TERF2IP, Telomeric repeat-binding factor 2-interacting protein 1, Sus scrofa

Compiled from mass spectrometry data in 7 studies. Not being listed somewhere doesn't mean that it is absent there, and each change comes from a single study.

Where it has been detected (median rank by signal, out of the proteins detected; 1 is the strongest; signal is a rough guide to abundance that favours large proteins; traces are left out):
peripheral blood mononuclear cells	#1200 of 2800 (1 study)
pancreatic ductal organoids	#3000 of 8300 (1 study)
granulosa cells	#2200 of 3700 (2 studies, 2000 to 2500)
pancreas	#3300 of 6500 (2 studies, 3300 to 3400)
liver	#3300 of 5600 (1 study)